Title: Proteins in human substantia nigra tissue surrounding neuromelanin granules from a control donor [1-327 of 982]

The substantia nigra is a midbrain nucleus whose pars compacta contains dopaminergic neurons that carry pigmented neuromelanin granules. This sample is tissue collected by laser microdissection around the granules, after they had been removed, from post-mortem sections of a donor without neurological disease. It serves as the reference material against which the granules themselves are compared.

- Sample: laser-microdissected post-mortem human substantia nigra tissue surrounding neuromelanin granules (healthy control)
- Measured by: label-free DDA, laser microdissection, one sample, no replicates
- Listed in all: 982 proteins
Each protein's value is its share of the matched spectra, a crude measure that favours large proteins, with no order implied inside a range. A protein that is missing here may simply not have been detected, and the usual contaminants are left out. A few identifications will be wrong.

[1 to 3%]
- CKB
- GFAP
- HBB
- SPTAN1
- SPTBN1
- TUBA1A

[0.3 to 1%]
- ACO2
- ACTB
- ALDOA
- ALDOC
- ANK2
- ANXA6
- ATP1A3
- ATP5F1A
- ATP5F1B
- CLTC
- CNP
- DPYSL2
- DYNC1H1
- ENO1
- ENO2
- EPB41L3
- FTH1
- GAPDH
- GDI1
- GLUD1
- GNAO1
- HBA1
- HK1
- HSP90AA1
- HSPA8
- INA
- MAP1A
- MAP1B
- MAP2
- MBP
- MDH2
- NEFL
- NEFM
- NSF
- PKM
- PLEC
- PLP1
- STXBP1
- SYN1
- TKT
- TUBA1B
- TUBB2A
- TUBB4A
- VDAC1

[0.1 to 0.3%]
- A2M
- ABAT
- ACLY
- ACTN4
- ADD1
- AKAP12
- ALB
- ALDH1A1
- ALDH2
- ALDH4A1
- ALDH6A1
- AP2A1
- AP2A2
- AP2B1
- AQP4
- ARF1
- ATP1A1
- ATP1A2
- ATP1B1
- ATP2A2
- ATP2B2
- ATP2B4
- ATP5PD
- ATP6V0A1
- ATP6V1A
- ATP6V1B2
- ATP8A1
- BASP1
- BSN
- CALM1
- CAMK2A
- CAND1
- CANX
- CAP1
- CBR1
- CCT4
- CCT5
- CFL1
- CKMT1A
- CNDP2
- CNTN1
- CNTNAP1
- CRYAB
- CRYM
- CYFIP2
- DCTN1
- DCTN2
- DDAH1
- DLAT
- DNM1
- DNM1L
- DPP6
- DPYSL4
- DPYSL5
- EEF1A2
- EEF1G
- EPB41L1
- EPB41L2
- FASN
- FSCN1
- FTL
- GAP43
- GNB1
- GOT1
- GOT2
- GPI
- GSN
- H2AC4
- HADHA
- HPCA
- HSP90AB1
- HSPA12A
- HSPA1A
- HSPA4
- HSPA5
- HSPA9
- HSPD1
- HSPE1
- IDH2
- IGSF8
- IMMT
- L1CAM
- LDHA
- LDHB
- MAG
- MAOB
- MAP2K1
- MAP6
- MAPT
- MARCKS
- MDH1
- MYH10
- MYO5A
- NAPB
- NCAM1
- NCDN
- NDUFA9
- NDUFS1
- NDUFV1
- NEFH
- NFASC
- NNT
- NPEPPS
- OGDH
- OPA1
- OXCT1
- PADI2
- PC
- PDE10A
- PDE1B
- PDE2A
- PDIA3
- PEBP1
- PFKM
- PFKP
- PGAM1
- PGK1
- PHB1
- PHGDH
- PLCB1
- PPIA
- PPP1R1B
- PPP2R1A
- PPP3CA
- PRDX1
- PRDX2
- PRDX3
- PRDX5
- PRDX6
- PRKCB
- PRKCG
- PTPRZ1
- PYGB
- QDPR
- RAB3A
- RPS27A
- RTN1
- RTN4
- SCG2
- SCRN1
- SEPTIN2
- SEPTIN7
- SEPTIN8
- SIRPA
- SIRT2
- SLC1A2
- SLC25A11
- SLC25A12
- SLC25A4
- SLC3A2
- SNAP25
- SOD1
- STX1B
- SYN2
- SYNJ1
- SYT1
- TMSB4X
- TNC
- TNR
- TPI1
- TRIM2
- TUBA4A
- TUBB
- TUBB3
- TUFM
- UBA1
- UCHL1
- UQCRC1
- UQCRC2
- UQCRFS1
- USP5
- VAMP2
- VAT1L
- VCAN
- VCP
- VDAC2
- VDAC3
- YWHAB
- YWHAE
- YWHAG
- YWHAQ
- YWHAZ

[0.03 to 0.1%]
- ACADVL
- ACOT7
- ADD2
- AKR1B1
- ALDH1L1
- ANXA5
- APOE
- ARHGDIA
- ATIC
- ATP1B2
- ATP5PB
- ATP6V0D1
- BCAN
- C1QBP
- CA2
- CADM3
- CADM4
- CADPS
- CAMK2B
- COX5B
- CPNE6
- CRMP1
- CS
- CTSD
- DLD
- DNM3
- DPYSL3
- DST
- EPHX1
- GAD2
- GANAB
- GARS1
- GDI2
- GJA1
- GLUL
- GNAI2
- GPD2
- H4C1
- HADHB
- HAPLN2
- HSD17B4
- HSP90B1
- HSPA2
- HSPA4L
- IDH3B
- KIF5C
- LANCL1
- LONP1
- LRPPRC
- LSAMP
- MAOA
- MAPK1
- MAPRE3
- MOG
- MSN
- NCKAP1
- NDRG2
- NDUFS2
- NDUFS3
- NME1
- OTUB1
- PACSIN1
- PARK7
- PCSK1N
- PDHB
- PDXP
- PEA15
- PHB2
- PMP2
- PSAT1
- PYGM
- RAB1A
- RAB6A
- RAB7A
- RTN3
- S100A1
- SCN2A
- SDHA
- SEPTIN5
- SERPINA3
- SFXN1
- SH3GL2
- SKP1
- SLC1A3
- SNCA
- SNCG
- SOD2
- SUCLA2
- TCP1
- TH
- TOMM70
- TPPP
- VAT1
- VIM
- VPS35

The list resembles bulk brain tissue, with tubulins, spectrins, neurofilaments and glycolytic enzymes alongside astrocyte (GFAP) and myelin markers (myelin basic protein, CNP, PLP1). Ferritin heavy chain is detected, consistent with the iron-rich nature of the substantia nigra. Hemoglobin ranks high because the section contains blood.